# Mus musculus Mpp6, MAGUK p55 subfamily member 6

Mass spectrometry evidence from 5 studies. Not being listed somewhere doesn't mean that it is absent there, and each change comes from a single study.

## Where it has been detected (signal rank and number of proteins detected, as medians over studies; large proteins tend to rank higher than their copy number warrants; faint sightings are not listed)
B cells; no. 2000 of 7500 (1 study)
tendon; no. 1500 of 2300 (1 study)

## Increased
TLR9 ligand added vs none, in wild-type B cells stimulated with anti-IgM and anti-CD40, in splenic CD23+ B cells from mice, purified and stimulated in vitro: 1.6-fold (n=4)
TLR9 ligand added vs none, in Rock1 knockout B cells stimulated with anti-IgM and anti-CD40, in splenic CD23+ B cells from mice, purified and stimulated in vitro: 1.6-fold (n=4)

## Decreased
DEN-induced tumor vs saline-treated liver, in mitochondria isolated from liver of adult C3H/HeJ mice: 2.6-fold (n=8)
DEN-induced tumor vs nontumor tissue of DEN-treated mice, in mitochondria isolated from liver of adult C3H/HeJ mice: 2.3-fold (n=9)

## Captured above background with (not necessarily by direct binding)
Nex-TurboID vs wild type without TurboID, in streptavidin pull-downs of biotinylated proteins from brain of adult mice: 2.1-fold (n=3)

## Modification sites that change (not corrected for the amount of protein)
S106 phosphorylation (B9EHZ5): 450 mOsm/l medium vs 350 mOsm/l control, both at 37 °C, in quiescent primary lung fibroblasts from mice, grown to confluence in culture: 1.3-fold lower (n=2)